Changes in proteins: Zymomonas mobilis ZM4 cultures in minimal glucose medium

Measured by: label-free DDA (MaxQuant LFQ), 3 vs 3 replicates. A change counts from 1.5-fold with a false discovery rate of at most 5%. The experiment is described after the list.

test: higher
Symbol	Protein name	Fold	Replicates agreeing
ZMO1753	Oxidoreductase FAD/NAD(P)-binding domain protein	17x	3/3
ZMO1732	Alkyl hydroperoxide reductase/ Thiol specific antioxidant/ Mal allergen	6.9x	3/3
ZMO0678	Nitroreductase	6.7x	3/3
ZMO0085	Methyl-accepting chemotaxis sensory transducer	4.7x	3/3
ZMO1211	Pyridine nucleotide-disulfide oxidoreductase dimerization region	4.3x	3/3
ZMO0256	D-lactate dehydrogenase (EC 1.1.1.28)	3.8x	3/3
ZMO1873	Glutaredoxin	3.5x	3/3
ZMO1603	Beta-lactamase hydrolase-like protein phosphatase-like domain-containing protein	3.4x	3/3
ZMO1874	BolA family protein	3.4x	3/3
ZMO0443	Ribonucleoside-diphosphate reductase subunit beta (EC 1.17.4.1)	3.2x	3/3
ZMO0426	SufBD protein	3.2x	3/3
ZMO1113	FAD-dependent pyridine nucleotide-disulfide oxidoreductase	3.2x	3/3
ZMO0429	Iron-sulfur cluster assembly accessory protein	3x	3/3
ZMO0427	Cysteine desulfurase (EC 2.8.1.7)	2.8x	3/3
ZMO0754	Sterol-binding domain protein	2.8x	3/3
ZMO0425	FeS assembly ATPase SufC	2.8x	3/3
ZMO0101	NAD-dependent epimerase/dehydratase	2.7x	3/3
ZMO0423	FeS assembly protein SufB	2.6x	3/3
ZMO0629	Flagellin	2.5x	3/3
ZMO1787	Uncharacterized protein	2.4x	3/3
ZMO1039	Ribonucleoside-diphosphate reductase (EC 1.17.4.1)	2.3x	3/3
ZMO1648	Uracil-DNA glycosylase superfamily	2.3x	3/3
ZMO2009	DUF465 domain-containing protein	2.3x	3/3
ZMO1861	2-nitropropane dioxygenase NPD	2.2x	3/3
ZMO0428	FeS assembly SUF system protein	2.2x	3/3
ZMO0357	Rod shape-determining protein MreD	2.2x	3/3
ZMO0174	SnoaL	2.2x	3/3
ZMO1872	DUF4230 domain-containing protein	2.2x	3/3
ZMO0753	Glutaredoxin 3	2.1x	3/3
ZMO0036	DUF1491 family protein	2.1x	3/3
ZMO1060	Superoxide dismutase (EC 1.15.1.1)	2.1x	3/3
ZMO1386	5-bromo-4-chloroindolyl phosphate hydrolysis protein	2.1x	3/3
ZMO1561	Short-chain dehydrogenase/reductase SDR	2.1x	3/3
ZMO1920	Sulfur globule protein	2.1x	3/3
ZMO1495	ATP/cobalamin adenosyltransferase	2.1x	3/3
ZMO1097	Thioredoxin	2x	3/3
ZMO0037	Putative PTS IIA-like nitrogen-regulatory protein PtsN	2x	3/3
ZMO0413	YggT family protein	2x	3/3
ZMO1402	Iron-sulfur cluster assembly accessory protein	2x	3/3
ZMO0084	CheX protein	2x	3/3
ZMO1007	Uncharacterized protein	2x	3/3
leuA	2-isopropylmalate synthase (EC 2.3.3.13) (Alpha-IPM synthase) (Alpha-isopropylmalate synthase)	1.9x	3/3
ZMO1387	Two component transcriptional regulator, winged helix family	1.9x	3/3
ZMO1136	Cytochrome-c peroxidase (EC 1.11.1.5)	1.9x	3/3
ZMO1979	Cobyrinic acid ac-diamide synthase	1.9x	3/3
ZMO1043	LemA family protein	1.9x	3/3
ZMO1563	Salt-induced outer membrane protein	1.9x	3/3
ZMO1131	Cyclase/dehydrase	1.9x	3/3
ZMO0901	Phage protein	1.8x	3/3
ZMO0641	Flagellar hook-length control protein-like C-terminal domain-containing protein	1.8x	3/3
ZMO0477	Uncharacterized protein	1.8x	3/3
ZMO0131	Metallophosphoesterase	1.8x	3/3
ZMO1475	TonB-dependent receptor plug	1.7x	3/3
ddh	2-hydroxyacid dehydrogenase homolog	1.7x	3/3
ZMO1522	TonB-dependent receptor	1.7x	3/3
ZMO0422	Transcriptional regulator, BadM/Rrf2 family	1.7x	3/3
ZMO0635	Flagellar motor switch protein FliG	1.7x	3/3
ZMO1439	Nitrilase/cyanide hydratase and apolipoprotein N-acyltransferase	1.7x	3/3
ZMO0634	Flagellar M-ring protein FliF	1.7x	3/3
ZMO0637	ATPase, FliI/YscN family (EC 3.6.3.14)	1.7x	3/3
ZMO0638	Uncharacterized protein	1.7x	3/3
ZMO1754	Aldehyde Dehydrogenase	1.7x	3/3
ZMO0748	Cysteine synthase (EC 2.5.1.47)	1.7x	3/3
ZMO1457	Major facilitator superfamily MFS_1	1.7x	2/2
ZMO0740	CsbD family protein	1.7x	3/3
ZMO0674	Cupin domain-containing protein	1.7x	3/3
ZMO1410	Bacterioferritin (EC 1.16.3.1)	1.7x	3/3
ZMO0405	ATP-dependent Clp protease, ATP-binding subunit clpA	1.6x	3/3
ZMO0082	Chemotaxis protein methyltransferase (EC 2.1.1.80)	1.6x	3/3
ZMO1875	Aldolase	1.6x	3/3
ZMO1700	Uncharacterized protein	1.6x	3/3
lipA	Lipoyl synthase	1.6x	3/3
ZMO1587	Uncharacterized protein	1.6x	3/3
ZMO0068	Sel1 domain protein repeat-containing protein	1.6x	3/3
ZMO1776	Aminopeptidase (EC 3.4.11.-)	1.6x	3/3
rpoH	RNA polymerase sigma factor RpoH	1.6x	3/3
ZMO0613	Flagellar basal-body rod protein FlgC	1.6x	3/3
ZMO1705	Thioredoxin domain protein	1.6x	3/3
ZMO1080	Uncharacterized protein	1.6x	3/3
ZMO0286	26 kDa periplasmic immunogenic protein	1.6x	3/3
ZMO0290	DUF445 domain-containing protein	1.6x	3/3
ZMO1101	tRNA threonylcarbamoyladenosine biosynthesis protein TsaE	1.6x	3/3
ZMO1470	Transglycosylase domain protein	1.5x	3/3
msrA	Peptide methionine sulfoxide reductase MsrA	1.5x	3/3
ZMO0418	DUF218 domain-containing protein	1.5x	3/3
ZMO1750	Proteinase inhibitor I42 chagasin domain-containing protein	1.5x	3/3
ZMO1304	YbjN domain-containing protein	1.5x	3/3
ZMO1068	Preprotein translocase subunit SecD	1.5x	3/3
ZMO2025	Biopolymer transport protein ExbD/TolR	1.5x	3/3
ZMO1976	Secreted protein	1.5x	3/3
ZMO0627	Uncharacterized protein	1.5x	3/3
ZMO0215	5-formyltetrahydrofolate cyclo-ligase (EC 6.3.3.2)	1.5x	3/3
ZMO0479	Peptidoglycan-binding LysM	1.5x	3/3
ZMO1055	Diguanylate cyclase/phosphodiesterase	1.5x	3/3

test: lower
Symbol	Name	Fold	Replicates agreeing
ZMO1824	Nitrogenase protein alpha chain (EC 1.18.6.1)	48x	3/3
ZMO1827	Nitrogenase molybdenum-iron cofactor biosynthesis protein NifN (EC 1.18.6.1)	26x	3/3
ZMO1825	Nitrogenase molybdenum-iron protein beta chain (EC 1.18.6.1)	11x	3/3
ZMO1826	Nitrogenase MoFe cofactor biosynthesis protein NifE (EC 1.18.6.1)	11x	3/3
ZMO1818	4Fe-4S ferredoxin iron-sulfur binding domain protein	11x	3/3
nifH	Nitrogenase iron protein	5.6x	3/3
ZMO0033	UPF0260 protein ZMO0033	5.1x	3/3
ZMO0681	CRISPR-associated helicase Cas3 family	3.7x	3/3
rpsU	Small ribosomal subunit protein bS21	3.2x	3/3
ZMO1817	Nitrogenase cofactor biosynthesis protein NifB	3.1x	3/3
ZMO1570	Formate acetyltransferase (EC 2.3.1.54)	3.1x	3/3
ZMO0747	DUF3617 family protein	2.9x	3/3
ZMO0824	Uncharacterized protein	2.8x	3/3
ZMO1426	DNA repair protein RadC	2.8x	3/3
ZMO1860	VIT family protein	2.8x	3/3
ZMO1816	Transcriptional regulator, NifA, Fis Family	2.8x	3/3
ZMO0548	Signal transduction histidine kinase	2.7x	3/3
ZMO1925	Peptidase U32	2.6x	3/3
ZMO1607	Septum formation initiator	2.6x	3/3
ZMO0508	GCN5-related N-acetyltransferase	2.6x	3/3
ZMO1062	TonB C-terminal domain-containing protein	2.4x	3/3
ZMO0795	TonB-dependent receptor plug	2.3x	3/3
ZMO0546	Sulphate transporter	2.3x	3/3
ZMO1476	Uncharacterized protein	2.3x	3/3
ZMO0044	Sel1 domain protein repeat-containing protein	2.3x	3/3
ZMO1924	Peptidase U32	2.2x	3/3
ZMO1813	Electron transport complex subunit B	2.2x	3/3
ZMO1065	Phage shock protein C, PspC	2.2x	3/3
ZMO1403	Peptidase M23	2.2x	3/3
ZMO1020	Orn/DAP/Arg decarboxylase 2	2.2x	3/3
ZMO0448	Cell wall hydrolase SleB	2.2x	3/3
ZMO1026	Uncharacterized protein	2.2x	3/3
ZMO0263	Aspartyl protease	2.1x	3/3
ZMO0069	Major tail tube protein	2.1x	3/3
ZMO1317	Thymidylate kinase	2.1x	3/3
ZMO2005	ATP synthase protein I	2.1x	3/3
ZMO0113	Para-aminobenzoate synthase, subunit I (EC 4.1.3.27)	2.1x	3/3
ZMO1116	Glutamate synthase, small subunit	2x	3/3
ZMO0469	Uncharacterized protein	2x	3/3
ZMO1467	ABC-2 type transporter	2x	3/3
ZMO2026	Uncharacterized protein	2x	3/3
ZMO1884	Epoxyqueuosine reductase QueH	1.9x	3/3
rpsN	Small ribosomal subunit protein uS14	1.9x	3/3
ZMO0886	DUF192 domain-containing protein	1.9x	3/3
ZMO1016	Mammalian cell entry related domain protein	1.9x	3/3
folE	GTP cyclohydrolase 1 (EC 3.5.4.16) (GTP cyclohydrolase I) (GTP-CH-I)	1.8x	3/3
ZMO1399	Fatty acid hydroxylase	1.8x	3/3
ZMO1117	Glutamate synthase (Ferredoxin) (EC 1.4.7.1)	1.8x	3/3
ZMO0910	ABC transporter related protein	1.8x	3/3
ZMO1846	ABC transporter related protein	1.8x	3/3
ZMO1842	FAD:protein FMN transferase (EC 2.7.1.180) (Flavin transferase)	1.8x	3/3
ZMO1815	TonB-dependent siderophore receptor	1.8x	3/3
ZMO0387	Putative phage major head protein	1.8x	3/3
ZMO1287	Glycosyl transferase group 1	1.8x	3/3
ZMO1027	Anaerobic ribonucleoside-triphosphate reductase activating protein	1.8x	3/3
ZMO1205	Uncharacterized protein	1.8x	3/3
ZMO0301	PepSY-associated TM helix domain protein	1.8x	3/3
ZMO0610	Flagellar basal-body rod protein FlgF	1.7x	3/3
ZMO1828	Nitrogen fixation protein NifX	1.7x	3/3
ZMO1206	Transcriptional regulator, LysR family	1.7x	3/3
ZMO1848	Periplasmic binding protein	1.7x	3/3
ZMO1298	TonB-dependent receptor plug	1.7x	3/3
ZMO0889	Aldose 1-epimerase (EC 5.1.3.3) (Galactose mutarotase)	1.7x	3/3
ZMO1196	Major facilitator superfamily MFS_1	1.7x	3/3
ZMO1417	DEAD/DEAH box helicase domain protein	1.7x	3/3
ZMO0506	Class I peptide chain release factor	1.6x	3/3
pdxH	Pyridoxine/pyridoxamine 5'-phosphate oxidase	1.6x	3/3
adhA	Alcohol dehydrogenase 1	1.6x	3/3
ZMO1112	Probable intracellular septation protein A	1.6x	3/3
rpmI	Large ribosomal subunit protein bL35	1.6x	3/3
rnpA	Ribonuclease P protein component (RNase P protein) (RNaseP protein) (EC 3.1.26.5) (Protein C5)	1.6x	3/3
ZMO1181	N-formylglutamate amidohydrolase	1.6x	3/3
ZMO1671	Uncharacterized protein	1.6x	3/3
ZMO1382	Aminotransferase class-III	1.6x	3/3
ZMO0665	YnbE-like lipoprotein	1.6x	3/3
ZMO0609	Flagellar basal-body rod protein FlgG (Distal rod protein)	1.6x	3/3
rlmN	Dual-specificity RNA methyltransferase RlmN	1.6x	3/3
secE	Protein translocase subunit SecE	1.6x	3/3
glf	Glucose facilitated diffusion protein	1.6x	3/3
ZMO0020	LUD domain-containing protein	1.6x	3/3
ZMO0208	GCN5-related N-acetyltransferase	1.6x	3/3
ZMO0800	ABC transporter related protein	1.6x	3/3
ZMO0801	Secretion protein HlyD family protein	1.6x	3/3
ZMO1682	Aminotransferase (EC 2.6.1.-)	1.5x	3/3
ZMO0361	Transporter	1.5x	3/3
ZMO1779	Antibiotic biosynthesis monooxygenase	1.5x	3/3
ZMO0694	YfdX protein	1.5x	3/3
ZMO1186	Lytic transglycosylase catalytic	1.5x	3/3
ZMO1432	Fusaric acid resistance protein conserved region	1.5x	3/3
ZMO1242	Uncharacterized protein ZMO1242	1.5x	3/3
rplM	50S ribosomal protein L13	1.5x	3/3
ZMO0894	NERD domain protein	1.5x	3/3

The comparison: oxygen exposure for 120 min vs anaerobic time zero. Anaerobically grown Zymomonas mobilis ZM4 in glucose minimal medium was shaken in air for two hours, starting from mid-exponential phase, and its proteins were compared with the same cultures just before transfer. During this period the cells keep growing exponentially, roughly doubling. Oxygen damages iron–sulfur enzymes and inactivates nitrogenase.

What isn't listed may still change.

Nitrogenase components show the largest decreases, along with the NifA-family regulator, NifB and a 4Fe-4S ferredoxin. The SUF iron–sulfur assembly proteins, glutaredoxins, a BolA-family protein, alkyl hydroperoxide reductase and an aerobic-type ribonucleotide reductase increase. Cultures kept anaerobic over the same two hours show part of this pattern, so some of the change reflects entry into late exponential phase.